**Usp13 (Ubiquitin carboxyl-terminal hydrolase), Rattus norvegicus [D3ZDI9]**

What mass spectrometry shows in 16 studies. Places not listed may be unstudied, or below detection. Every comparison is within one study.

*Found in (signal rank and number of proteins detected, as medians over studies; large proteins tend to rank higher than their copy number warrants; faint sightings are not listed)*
- primitive heart tube; #2400 of 7100 (1 study)
- spinal cord; #2400 of 6700 (2 studies, 500 to 4200)
- cardiomyocytes; #2100 of 4000 (3 studies, 1800 to 2600)
- left atrium; #3000 of 5600 (1 study)
- heart; #3200 of 6400 (3 studies, 2900 to 3500)
- right atrium; #3100 of 5700 (1 study)
- right ventricle; #3100 of 5300 (1 study)
- frontal cortex; #3400 of 6700 (1 study)
- INS-1E cells; #4400 of 10000 (1 study)
- hippocampus; #4400 of 8900 (2 studies, 4300 to 4500)
- neurointermediate lobe of pituitary; #4300 of 7800 (1 study)
- left ventricle; #3600 of 5400 (1 study)

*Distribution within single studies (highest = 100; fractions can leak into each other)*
- fractions of INS-1E cells: cytoplasm 100, whole 46, nucleus 7, membranes 7

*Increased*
- 1 day of differentiation vs undifferentiated myoblasts — membrane-enriched fraction of rat L6 myoblast cell line differentiated into myotubes — 1.3-fold (n=3)
- 3 days of differentiation vs undifferentiated myoblasts — membrane-enriched fraction of rat L6 myoblast cell line differentiated into myotubes — 1.9-fold (n=3)
- 7-day myotubes vs undifferentiated myoblasts — membrane-enriched fraction of rat L6 myoblast cell line differentiated into myotubes — 1.9-fold (n=3)

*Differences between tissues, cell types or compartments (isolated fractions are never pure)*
- cytoplasm vs total lysate — Rattus norvegicus INS-1E cells — 1.7-fold higher (n=3)
- membrane fraction vs total lysate — Rattus norvegicus INS-1E cells — 8.5-fold lower (n=3)
- nucleus vs total lysate — Rattus norvegicus INS-1E cells — 7.2-fold lower (n=3)